## I79_000930 (Nuclear pore complex protein Nup85), Cricetulus griseus

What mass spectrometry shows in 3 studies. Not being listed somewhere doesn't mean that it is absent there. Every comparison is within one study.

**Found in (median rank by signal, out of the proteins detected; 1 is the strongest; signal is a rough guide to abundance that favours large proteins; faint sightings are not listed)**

- CHO-K1GS cells — no. 1400 of 4700 (1 study)
- CHO-K1 cells — no. 1600 of 5000 (2 studies, 1600 to 1700)
- V79 cells — no. 1500 of 2200 (1 study)